BMP 18:1_22:6

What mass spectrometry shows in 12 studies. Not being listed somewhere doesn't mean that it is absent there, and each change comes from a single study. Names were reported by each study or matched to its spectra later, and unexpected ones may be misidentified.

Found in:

- liver (Mus musculus)  3 studies
- basal ganglia (Mus musculus)  2 studies
- cerebellum (Mus musculus)  2 studies
- cerebral cortex (Mus musculus)  2 studies
- hippocampus (Mus musculus)  2 studies
- hypothalamus (Mus musculus)  2 studies
- medulla (Mus musculus)  2 studies
- midbrain (Mus musculus)  2 studies
- olfactory bulb (Mus musculus)  2 studies
- pons (Mus musculus)  2 studies
- thalamus (Mus musculus)  2 studies
- cerebrum (Mus musculus)  2 studies
- HEK293 cells (Homo sapiens)  1 study
- HT-1080 cells (Homo sapiens)  1 study
- adrenal gland (Mus musculus)  1 study
- brown adipose tissue (Mus musculus)  1 study
- feces (Mus musculus)  1 study
- small intestine (Mus musculus)  1 study
- testis (Mus musculus)  1 study
- ear skin (Mus musculus)  1 study
- lung (Mus musculus)  1 study
- lung (Mus musculus with Mycobacterium tuberculosis)  1 study
- liver tumor (Mus musculus)  1 study
- spinal cord (Mus musculus)  1 study

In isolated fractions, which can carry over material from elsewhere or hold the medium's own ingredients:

- frontal cortex, extracellular vesicles (Homo sapiens)  1 study
- heart, mitochondria (Mus musculus)  1 study

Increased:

- Spade vs wild type at 10 weeks, in ear skin of mice at 10 weeks of age: 2.3x (n=3)
- Fads2 knockout vs wild type, in liver of 8-10 week old male C57BL/6J mice: 2.1x (n=3)
- 12 weeks after Mycobacterium tuberculosis infection vs uninfected, in lung of adult female BALB/c mice: 2x (n=5)
- Fads2 knockout vs wild type, in testis of 8-10 week old male C57BL/6J mice: 2.6x (n=3)